B7Z2X4 (Gelsolin), Homo sapiens

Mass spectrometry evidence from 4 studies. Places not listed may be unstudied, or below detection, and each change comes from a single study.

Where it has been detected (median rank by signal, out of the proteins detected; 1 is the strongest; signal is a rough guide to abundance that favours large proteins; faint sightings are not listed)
  coronary artery smooth muscle cells — #76 of 4000 (1 study)
  meningioma — #220 of 2100 (1 study)
  meninges — #390 of 2400 (1 study)
  breast — #1000 of 7300 (1 study)

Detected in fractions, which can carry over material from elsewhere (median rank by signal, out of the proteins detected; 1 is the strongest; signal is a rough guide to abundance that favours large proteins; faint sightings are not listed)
  brain microvascular endothelial cells, culture medium — #120 of 1700 (1 study)